Saccharomyces cerevisiae ATX1 – Copper chaperone ATX1

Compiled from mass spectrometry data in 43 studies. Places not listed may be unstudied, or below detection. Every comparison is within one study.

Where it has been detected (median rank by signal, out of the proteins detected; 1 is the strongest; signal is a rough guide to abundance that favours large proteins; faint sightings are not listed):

- colonies | no. 790 of 2500 (1 study)
- cultured cells | no. 1200 of 3600 (39 studies, middle half 830 to 2000)
- meiotic cells | no. 1100 of 2600 (1 study)

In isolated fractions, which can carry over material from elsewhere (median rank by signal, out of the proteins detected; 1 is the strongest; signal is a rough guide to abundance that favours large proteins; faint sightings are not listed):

- cultured cells, mitochondria | no. 940 of 4100 (1 study)

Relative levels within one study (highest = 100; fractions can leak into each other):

- fractions of cultured cells: 30 kDa filter retentate 100, 50 kDa filter retentate 49, 100 kDa filter retentate 34

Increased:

- desiccated and rehydrated soluble fraction vs total lysate [clarified lysate of Saccharomyces cerevisiae BY4742 cells from log-phase culture]: 2.2x (n=3)

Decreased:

- 12 °C vs 30 °C [Saccharomyces cerevisiae bioethanol strain Ethanol Red grown in anaerobic glucose-limited chemostats]: 3.9x (n=3)
- spe1 deletion vs wild type, both under 6 h nitrogen starvation [Saccharomyces cerevisiae BY4741 yeast cells]: 2x (n=4)